== Srpk2 (SRSF protein kinase 2), Mus musculus ==

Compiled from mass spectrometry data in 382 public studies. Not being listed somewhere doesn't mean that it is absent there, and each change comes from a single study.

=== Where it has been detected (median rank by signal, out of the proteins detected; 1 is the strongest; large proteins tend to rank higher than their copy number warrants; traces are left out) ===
  forebrain excitatory neurons  #1000 of 4700 (1 study)
  neuroblastoma tumor  #1400 of 8200 (2 studies, 1200 to 1600)
  ML-1 cells  #1300 of 7000 (1 study)
  NCU10K cells  #940 of 3600 (1 study)
  sperm  #1100 of 4200 (3 studies, 1100 to 2400)
  MEF cells  #1300 of 5100 (1 study)
  spinal cord stem cell cultures  #1300 of 4900 (1 study)
  Hoxb8 progenitor cells  #1300 of 4800 (1 study)
  thalamus  #1800 of 8800 (1 study)
  Hoxb8-derived neutrophils  #1300 of 3900 (1 study)
  cortical neurons (Mus musculus with West Nile virus)  #1400 of 4800 (1 study)
  B16-F10 cells  #1900 of 7400 (1 study)
  cerebral cortex  #1600 of 4800 (14 studies, middle half 1400 to 1700)
  midbrain  #1700 of 5100 (1 study)
  frontal cortex  #1800 of 5400 (2 studies)
  cortical neurons  #1700 of 5200 (8 studies, middle half 1400 to 2100)
  bEnd.3 cells  #1800 of 5300 (2 studies, 1700 to 1900)
  brain  #1800 of 5400 (37 studies, middle half 1600 to 2300)
  testis  #2000 of 6600 (6 studies, 1400 to 2800)
  neural progenitor cells  #1700 of 4600 (2 studies, 1100 to 2400)
  neural stem cells  #2100 of 6500 (2 studies, 1800 to 2400)
  forebrain  #2300 of 7600 (1 study)
  striatum  #2000 of 5400 (8 studies, middle half 1600 to 2000)
  hippocampal neurons  #2300 of 7300 (2 studies)
  retina  #1800 of 4500 (11 studies, middle half 1500 to 2300)
  prefrontal cortex  #2100 of 5600 (4 studies, 1000 to 2500)
  dentate gyrus  #1900 of 4700 (1 study)
  neural retina  #2200 of 6200 (2 studies, 2000 to 2300)
  olfactory bulb  #1700 of 3600 (3 studies, 1200 to 2100)
  podocytes  #2400 of 7400 (1 study)
  embryo head  #2400 of 7400 (1 study)
  spinal cord  #2000 of 5300 (2 studies, 1100 to 3000)
  medial prefrontal cortex  #1400 of 2400 (1 study)
  cortex  #1800 of 4200 (1 study)
  cortical astrocytes  #2300 of 6500 (1 study)
  cerebellum  #2300 of 6000 (7 studies, 1200 to 3400)
  mini-oocytes  #2300 of 6000 (1 study)
  NSC-34 cells  #2300 of 6300 (1 study)
  primary neurons  #2900 of 9200 (1 study)
  diaphragm  #2300 of 6100 (1 study)
  N9 microglia  #2400 of 6300 (1 study)
  NIH-3T3 cells  #2400 of 6200 (2 studies, 1900 to 2800)
  activated splenocytes  #2200 of 5000 (1 study)
  glomerulus  #2600 of 7200 (2 studies, 2500 to 2700)
  B16 cells  #2300 of 5600 (1 study)
  hippocampal CA pyramidal cell layer  #1900 of 3800 (1 study)
  muscle stem cells  #2500 of 6900 (1 study)
  pancreatic islets  #2600 of 7200 (4 studies, 1500 to 3600)
  late 2-cell embryo  #2200 of 5200 (2 studies, 2000 to 2400)
  hippocampus  #2100 of 4800 (30 studies, middle half 1600 to 2300)
  cortical cultures (Mus musculus with Human alphaherpesvirus 1)  #2000 of 4100 (1 study)
  left ventricle  #2200 of 5100 (2 studies, 1500 to 2900)
  LM3 cells  #2400 of 5800 (1 study)
  back skin  #1900 of 3600 (1 study)
  nucleus accumbens  #2300 of 5400 (1 study)
  inhibitory forebrain neurons  #1900 of 3800 (1 study)
  cultured hippocampal neurons  #2100 of 4400 (1 study)
  colon  #3000 of 8700 (2 studies, 2300 to 3700)
  forepaw  #1900 of 3500 (1 study)
  cortical cultures  #2100 of 4200 (1 study)
  corpus callosum  #2300 of 5100 (2 studies, 1900 to 2700)
  heart left ventricle  #2400 of 5100 (1 study)
  brainstem  #2300 of 5000 (2 studies, 1800 to 2800)
  naive CD4+ T cells  #2200 of 4200 (2 studies, 2000 to 2300)
  IMG microglial cells  #2900 of 7700 (2 studies, 2400 to 3500)
  bone marrow neutrophils  #2200 of 4200 (1 study)
  BMA3.1A7 cells  #2500 of 5500 (1 study)
  MII oocytes  #2500 of 5200 (2 studies)
  cardiomyocytes  #2600 of 5800 (2 studies, 2100 to 3100)
  hematopoietic progenitor cells  #2800 of 6600 (1 study)
  embryonic cerebral cortex  #2700 of 6200 (2 studies, 2500 to 2900)
  hypothalamus  #2700 of 6200 (6 studies, 2000 to 3400)
  RAW264.7 cells  #2600 of 5500 (2 studies, 1900 to 3300)
  embryonic stem cells  #2500 of 5000 (21 studies, middle half 2300 to 3100)
  late 1-cell embryo  #2500 of 5200 (2 studies, 2400 to 2700)
  blastocyst  #2500 of 5200 (2 studies, 2000 to 3000)
  iKras PDAC cells  #2500 of 5100 (1 study)
  pluripotent stem cells  #3000 of 7000 (1 study)
  cardiac outflow tract  #2800 of 6200 (1 study)
  dentate gyrus granule cell layer  #2200 of 3700 (1 study)
  cortico-hippocampal neurons  #2200 of 3800 (1 study)
  astrocytes  #2900 of 6800 (2 studies, 2600 to 3300)
  small cell lung cancer cells  #2700 of 5700 (1 study)
  blood progenitor cells  #3300 of 8300 (1 study)
  right ventricle  #2500 of 5000 (2 studies, 1600 to 3500)
  round spermatids  #2800 of 6100 (2 studies, 2700 to 2900)
  cytotoxic T cells  #3000 of 6800 (3 studies, 2900 to 3000)
  Th2 cells  #3100 of 7200 (2 studies, 1400 to 4800)
  thymus  #3200 of 7900 (2 studies, 3000 to 3400)
  granulosa cells  #2100 of 3200 (1 study)
  neocortex  #2600 of 5100 (1 study)
  lung neutrophils  #2300 of 4000 (2 studies, 2100 to 2600)
  MH22a cells  #2900 of 6300 (1 study)
  B cells  #3100 of 7000 (2 studies, 2500 to 3800)
  LLC cells  #2800 of 5500 (1 study)
  spermatogonia  #2900 of 5900 (2 studies, 2500 to 3300)
  glomeruli  #3700 of 9700 (1 study)
  pancreas  #3300 of 7400 (2 studies, 2300 to 4300)
  GT1-7 cells  #2400 of 3700 (1 study)
  dorsal root ganglion  #3500 of 7900 (3 studies, 2000 to 3900)
  BV-2 cells  #3300 of 7100 (2 studies, 2400 to 4200)
  heart  #2800 of 4900 (11 studies, middle half 2500 to 3400)
  lung fibroblasts  #3300 of 7100 (1 study)
  spleen B cells  #3000 of 5900 (2 studies, 3000 to 3100)
  cortical GFP-negative cells  #2700 of 4700 (1 study)
  Neuro-2a cells  #3400 of 7200 (2 studies, 2600 to 4200)
  T cells  #3300 of 6800 (2 studies, 2500 to 4200)
  immortalized bone marrow-derived macrophages  #3200 of 6300 (1 study)
  kidney medullary cells  #2600 of 4200 (1 study)
  mast cells  #3300 of 6600 (1 study)
  naive CD8+ T cells  #2800 of 4700 (2 studies, 2700 to 2900)
  mIMCD-3 cells  #2900 of 5100 (2 studies, 2900 to 3000)
  CD8+ T cells  #3500 of 7100 (7 studies, 1200 to 5300)
  CLU177 cells  #2600 of 4100 (1 study)
  γδT17 cells  #3200 of 6100 (1 study)
  quadriceps muscle  #2700 of 4200 (2 studies, 2000 to 3400)
  CGR8 cells  #3300 of 6000 (1 study)
  anterior presomitic mesoderm  #3700 of 7500 (1 study)
  large intestine  #3600 of 7300 (1 study)
  blood myeloid cells  #3300 of 6000 (1 study)
  posterior presomitic mesoderm  #3700 of 7400 (1 study)
  embryonic fibroblasts  #3600 of 6800 (13 studies, middle half 2600 to 4300)
  spleen  #4000 of 8100 (5 studies, 2500 to 6000)
  activated B cells  #3900 of 7800 (2 studies, 3300 to 4400)
  gonadal adipose tissue  #3500 of 6400 (1 study)
  immortalized macrophages  #3100 of 4900 (1 study)
  kidney  #3700 of 7100 (8 studies, middle half 3200 to 4200)
  left atrium  #3300 of 5500 (1 study)
  right atrium  #3300 of 5500 (1 study)
  cancer-associated fibroblasts  #3300 of 5500 (1 study)
  nucleus pulposus  #2900 of 4300 (1 study)
  kidney tubules  #3700 of 6600 (1 study)
  paw skin  #3800 of 6900 (2 studies, 3700 to 3900)
  head  #3500 of 5800 (1 study)
  stomach  #4000 of 7700 (2 studies, 3400 to 4700)
  calvarial osteoblasts  #3200 of 4800 (1 study)
  gastruloids  #3300 of 5000 (1 study)
  somites  #4000 of 7500 (1 study)
  bone marrow-derived macrophages  #3700 of 6300 (5 studies, 3000 to 4400)
  bone marrow  #4100 of 7600 (2 studies, 3400 to 4700)
  ovary  #3900 of 6900 (2 studies, 3600 to 4200)
  liver  #4000 of 7300 (14 studies, middle half 3500 to 4600)
  lung  #3900 of 6800 (8 studies, middle half 3700 to 4600)
  subcutaneous white adipose tissue  #3700 of 6100 (1 study)
  kidney glomerulus  #4500 of 8800 (1 study)
  macrophages  #3600 of 5500 (2 studies, 3400 to 3700)
  leukemia stem cells  #3800 of 6100 (2 studies, 2100 to 5500)
  liver sinusoidal endothelial cells  #3900 of 6500 (1 study)
  lymph node T cells  #4100 of 7000 (1 study)
  thoracic aorta  #4400 of 7900 (1 study)
  spermatocytes  #4200 of 7000 (1 study)
  CD4+ T cells  #4200 of 7100 (6 studies, 2200 to 5000)
  skin fibroblasts  #3700 of 5400 (1 study)
  primary myoblasts  #3900 of 6000 (1 study)
  lung adenocarcinoma cells  #3800 of 5500 (1 study)
  J774A.1 cells  #4000 of 5900 (1 study)
  E0771 cells  #4000 of 6000 (1 study)
  peritoneal macrophages  #4400 of 6800 (1 study)
  fibroblasts  #4800 of 7900 (1 study)
  cultured microglia  #4500 of 7000 (1 study)
  C2C12 cells  #4600 of 7200 (1 study)
  MIN6 cells  #5000 of 8300 (1 study)
  brown adipose tissue  #4600 of 7000 (2 studies, 3900 to 5400)
  spinal cord macrophages  #5100 of 8400 (1 study)
  microglia  #4900 of 7200 (4 studies, 4300 to 6200)
  small intestine  #4800 of 6900 (1 study)
  gonadal white adipocytes  #5100 of 7600 (1 study)
  pancreatic cancer cells  #5000 of 7100 (1 study)
  hepatoma cells  #5600 of 8600 (1 study)
  visceral adipose tissue  #5700 of 8700 (1 study)
  subcutaneous adipose tissue  #5900 of 8700 (1 study)

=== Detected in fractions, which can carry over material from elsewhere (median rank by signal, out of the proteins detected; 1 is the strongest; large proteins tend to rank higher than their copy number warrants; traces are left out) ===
  hippocampus, P2 membrane fraction  #440 of 2900 (1 study)
  testis, 80S ribosomes  #330 of 1400 (1 study)
  cerebral cortex, cytosol  #1300 of 8200 (1 study)
  cortical neuron soma, soma  #1100 of 5800 (1 study)
  brain, extracellular vesicles  #970 of 3700 (1 study)
  hippocampus, cytosol  #1600 of 7800 (1 study)
  cerebral cortex, synaptosomes  #2300 of 8100 (1 study)
  cerebral cortex, synaptoneurosomes  #2400 of 8600 (1 study)

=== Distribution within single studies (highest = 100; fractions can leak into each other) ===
  brain 100, kidney 34, liver 26
  brain 100, kidney 39, liver 32
  brain 100, stomach 31, skeletal muscle 28, lung 28, down to liver 16
  fractions of neural stem cells: cytosol 100, whole 56, nucleus 25
  fractions of 4T1 cells: 2800 g pellet 100, small extracellular vesicles 70, large extracellular vesicles 69, blebbisomes 27, down to motile vesicles 20

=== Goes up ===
  anti-IgM + IL-4 (40 h) vs naive, in B cells purified from lymph nodes of adult C57BL/6 mice: 1.6× (n=3)
  quizartinib (24 h) vs untreated, in mouse Ba/F3 cells expressing FLT3-ITD with the insertion in the tyrosine kinase domain: 1.5× (n=4)
  PD184352 (2 uM) vs no inhibitor, both GP33-stimulated for 24 h, in CD8 T cells sorted from lymph nodes of P14 TCR-transgenic mice after in vitro peptide stimulation: 2.1× (n=3)
  Slc6a6 (TauT) knockout vs wild type, in Lin-negative leukemia stem cells sorted from spleens of leukemic mice: 1.5× (n=5)
  hepatocyte Tsc1 knockout with RagA GTP vs wild type, in livers of adult female mice after 24 h fasting: 1.3× (n=4)
  APP NL-G-F knock-in vs wild type, 12 months old, in CD11b-positive microglia isolated from cerebrum of mice: 2.3× (n=3)
  4F mini-oocytes (day 21) vs in vivo fully grown oocytes, in oocyte-like cells (mini-oocytes) induced in culture from mouse embryonic stem cells vs fully grown oocytes collected from ovaries of mice: 3.9× (n=3)
  8F mini-oocytes (day 21) vs in vivo fully grown oocytes, in oocyte-like cells (mini-oocytes) induced in culture from mouse embryonic stem cells vs fully grown oocytes collected from ovaries of mice: 2.4× (n=3)
  Ube2h conditional knockout (Vav1-Cre) vs wild type, in sorted blood reticulocytes of mice: 1.7× (n=3)
  Maea conditional knockout (Vav1-Cre) vs wild type, in sorted blood reticulocytes of mice: 2.2× (n=2)
  early pachytene vs zygotene spermatocytes, in sorted male germ cells from mouse testis: 1.9× (n=3)

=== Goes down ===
  CD3/CD28 activation for 48 h vs non-stimulated, empty vector, in primary CD4+ T cells from mice transduced with an empty vector: 1.8× (n=4)
  Ant2 knockout vs wild type, in CD8 T cells from spleen of mice: quantified only in Wild type (n=5)
  epiblast-like stem cells (72 h) vs 2iL ground state, in mouse E14Tg2a embryonic stem cells: 1.6× (n=3)
  2iL to serum/LIF for 1 day vs 2iL, in mouse E14Tg2a embryonic stem cells: 2.2× (n=3)
  2iL to serum/LIF for 3 days vs 2iL, in mouse E14Tg2a embryonic stem cells: 1.7× (n=3)
  96 h vs 0 h, in mouse embryonic stem cell-derived gastruloids: 1.6× (n=3)
  low arginine vs normal arginine medium, both with GCN2iB, in mouse MBEC4 brain microvascular endothelial cells: 1.5× (n=3)
  valinomycin vs vehicle, in mouse NIH-3T3 fibroblasts: 1.8× (n=3)
  postnatal day 15 vs day 10, in oocytes isolated from mouse ovaries: 2× (n=6)
  Mov10l1 conditional knockout vs littermate control, in testes of adult mice: 1.6× (n=5)

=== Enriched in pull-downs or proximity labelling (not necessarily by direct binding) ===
  MECP2 BioID pull-down vs luciferase BioID control, in BioID streptavidin pull-downs from cultured mouse cortical neurons: 2.1× (n=3)
  FUS pull-down vs control pull-down, in affinity pull-downs from cultured mouse cells: 8.3× (n=4)
  wild-type SFPQ pull-down vs empty vector, in co-immunoprecipitations from mouse N2A cells expressing HA-tagged human SFPQ variants or empty vector: 2.5× (n=4)
  altSFPQ pull-down vs empty vector, in co-immunoprecipitations from mouse N2A cells expressing HA-tagged human SFPQ variants or empty vector: 2.3× (n=4)
  NLS-truncated SFPQ pull-down vs empty vector, in co-immunoprecipitations from mouse N2A cells expressing HA-tagged human SFPQ variants or empty vector: 2× (n=4)
  Biotin-pd7SK pull-down vs scrambled Biotin-scr control, in streptavidin pull-downs with biotinylated RNA oligonucleotides from lysate of mouse NSC-34 cells: 2.6× (n=3)
  anti-α1 IP vs anti-Gria2/3 control IP, in immunoprecipitates from mouse olfactory bulb extract: 2.5× (n=4)

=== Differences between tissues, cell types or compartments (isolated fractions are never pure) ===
  MoVes vs large EVs, in extracellular vesicles from mouse 4T1 breast cancer cells: 4× lower (n=3)
  isolated brain endothelial cells vs full brain tissue, in Mus musculus: 4.6× lower (n=4)
  kidney vs brain, in Mus musculus: 3× lower (n=2)
  kidney vs brain, in Mus musculus: 2.6× lower (n=2)
  liver vs brain, in Mus musculus: 3.8× lower (n=2)
  liver vs brain, in Mus musculus: 3.2× lower (n=2)
  nucleus vs whole cell input, in mouse neural stem cells: 2.2× lower (n=4)
  nucleus vs cytosol, in mouse neural stem cells: 4.1× lower (n=4)

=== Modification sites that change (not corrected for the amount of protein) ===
  S10 phosphorylation (O54781): dexamethasone vs untreated, both unstimulated, in mouse 3T3-L1 adipocytes differentiated in culture: 3.3× lower (n=4)
  S10 phosphorylation (O54781): long-acting glucagon analogue vs vehicle, chow diet, in liver of mice: 1.5× lower (n=4)
  S10 phosphorylation (O54781): Fgfr2 lacking exon 18 overexpression vs GFP, in mouse NMuMG mammary epithelial cells stably expressing the indicated construct: 2.1× lower (n=4)
  S2 phosphorylation (O54781): 32 °C vs 37 °C, both in 350 mOsm/l medium, in quiescent primary lung fibroblasts from mice, grown to confluence in culture: 2.4× higher (n=2)
  S476 phosphorylation (O54781): 72 h of epiblast-like cell induction vs untreated, in mouse embryonic stem cells (E14TG2a) differentiated towards epiblast-like cells: 4.9× higher (n=4)
  S477 phosphorylation (O54781): 72 h of epiblast-like cell induction vs untreated, in mouse embryonic stem cells (E14TG2a) differentiated towards epiblast-like cells: 3.6× higher (n=4)
  S487 phosphorylation (O54781): insulin (100 nM, 10 min) vs no insulin, in control cells, in mouse 3T3-L1 adipocytes differentiated in culture: 2.4× higher (n=6)
  S487 phosphorylation (O54781): insulin (100 nM, 10 min) vs no insulin, in MPQ-treated cells, in mouse 3T3-L1 adipocytes differentiated in culture: 2.1× higher (n=4)
  S487 phosphorylation (O54781): JAK2 V617F vs wild-type JAK2, both untreated, in mouse Ba/F3 pro-B cells expressing JAK2: 3× higher (n=4)
  S487 phosphorylation (O54781): EPO vs untreated, wild-type JAK2, in mouse Ba/F3 pro-B cells expressing JAK2: 3.2× higher (n=4)
  S487 phosphorylation (O54781): ruxolitinib and EPO vs EPO alone, wild-type JAK2, in mouse Ba/F3 pro-B cells expressing JAK2: 5.5× lower (n=4)
  S487 phosphorylation (O54781): MEK inhibitor vs DMSO, in mouse Ba/F3 pro-B cells expressing JAK2 V617F: 1.6× lower (n=4)
  S487 phosphorylation (O54781): quizartinib (24 h) vs untreated, in mouse Ba/F3 cells expressing FLT3-ITD with the insertion in the juxtamembrane domain: 3.3× lower (n=4)
  S487 phosphorylation (O54781): HBSS starvation (1 h) vs fed DMEM, in ULK1-re-expressing cells, in ULK1/ULK2 double knockout mouse embryonic fibroblasts: 2.4× lower (n=5)
  S487 phosphorylation (O54781): 4OHT induction of cRAF-ErT2 (2 h) vs non-induced, both with DMSO, in Erk1-knockout, Erk2-null mouse embryonic stem cells expressing analogue-sensitive Erk2 Q103A and inducible cRAF-ErT2: 2.4× higher (n=3)
  S487 phosphorylation (O54781): 1-NM-PP1 vs DMSO pretreatment, both with 4OHT induction, in Erk1-knockout, Erk2-null mouse embryonic stem cells expressing analogue-sensitive Erk2 Q103A and inducible cRAF-ErT2: 1.6× lower (n=3)
  S489 phosphorylation (O54781): 32 °C vs 37 °C, both in 350 mOsm/l medium, in quiescent primary lung fibroblasts from mice, grown to confluence in culture: 2× lower (n=2)
  S490 phosphorylation (O54781): insulin stimulation vs no insulin, both untreated, in 3T3-L1 adipocytes differentiated in culture from fibroblasts: 2.8× higher (n=4)
  S490 phosphorylation (O54781): insulin (100 nM, 10 min) vs no insulin, in control cells, in mouse 3T3-L1 adipocytes differentiated in culture: 2.6× higher (n=6)
  S490 phosphorylation (O54781): insulin (100 nM, 10 min) vs no insulin, in MPQ-treated cells, in mouse 3T3-L1 adipocytes differentiated in culture: 2.3× higher (n=4)
  S490 phosphorylation (O54781): chronic insulin vs untreated, both insulin-stimulated, in mouse 3T3-L1 adipocytes differentiated in culture: 2.9× lower (n=4)
  S490 phosphorylation (O54781): TNF vs untreated, both insulin-stimulated, in mouse 3T3-L1 adipocytes differentiated in culture: 5.1× lower (n=4)
  S490 phosphorylation (O54781): JAK2 V617F vs wild-type JAK2, both untreated, in mouse Ba/F3 pro-B cells expressing JAK2: 2.9× higher (n=4)
  S490 phosphorylation (O54781): EPO vs untreated, wild-type JAK2, in mouse Ba/F3 pro-B cells expressing JAK2: 3.1× higher (n=4)
  S490 phosphorylation (O54781): ruxolitinib and EPO vs EPO alone, wild-type JAK2, in mouse Ba/F3 pro-B cells expressing JAK2: 5.7× lower (n=4)
  S490 phosphorylation (O54781): MEK inhibitor vs DMSO, in mouse Ba/F3 pro-B cells expressing JAK2 V617F: 1.6× lower (n=4)
  S490 phosphorylation (O54781): quizartinib (24 h) vs untreated, in mouse Ba/F3 cells expressing FLT3-ITD with the insertion in the juxtamembrane domain: 3.7× lower (n=4)
  S490 phosphorylation (O54781): pilocarpine-induced status epilepticus vs mock treatment, both 4 h after, diazepam given to both, in hippocampus of adult male C57BL/6N mice: 1.4× higher (n=4)
  T331 phosphorylation (O54781): dexamethasone vs untreated, both insulin-stimulated, in mouse 3T3-L1 adipocytes differentiated in culture: 2.1× lower (n=4)
  T331 phosphorylation (O54781): dexamethasone vs untreated, both unstimulated, in mouse 3T3-L1 adipocytes differentiated in culture: 2.4× lower (n=4)
  T331 phosphorylation (O54781): low dose SKF vs vehicle, in striatum of mice: 2.3× lower (n=4)
  T331 and/or T332 phosphorylation (O54781): JAK2 V617F vs wild-type JAK2, both untreated, in mouse Ba/F3 pro-B cells expressing JAK2: 2.2× higher (n=4)
  T332 phosphorylation (O54781): dexamethasone vs untreated, both insulin-stimulated, in mouse 3T3-L1 adipocytes differentiated in culture: 2.1× lower (n=4)
  T332 phosphorylation (O54781): dexamethasone vs untreated, both unstimulated, in mouse 3T3-L1 adipocytes differentiated in culture: 2.4× lower (n=4)
  T332 phosphorylation (O54781): low dose SKF vs vehicle, in striatum of mice: 2× lower (n=4)
  T336 phosphorylation (O54781): insulin (100 nM, 10 min) vs no insulin, in control cells, in mouse 3T3-L1 adipocytes differentiated in culture: 5.5× higher (n=6)
  T485 phosphorylation (O54781): dexamethasone vs untreated, both insulin-stimulated, in mouse 3T3-L1 adipocytes differentiated in culture: 4.2× lower (n=4)
  T485 phosphorylation (O54781): 4OHT induction of cRAF-ErT2 (2 h) vs non-induced, both with DMSO, in Erk1-knockout, Erk2-null mouse embryonic stem cells expressing analogue-sensitive Erk2 Q103A and inducible cRAF-ErT2: 2.1× higher (n=3)
  T485 phosphorylation (O54781): 1-NM-PP1 vs DMSO pretreatment, both with 4OHT induction, in Erk1-knockout, Erk2-null mouse embryonic stem cells expressing analogue-sensitive Erk2 Q103A and inducible cRAF-ErT2: 1.5× lower (n=3)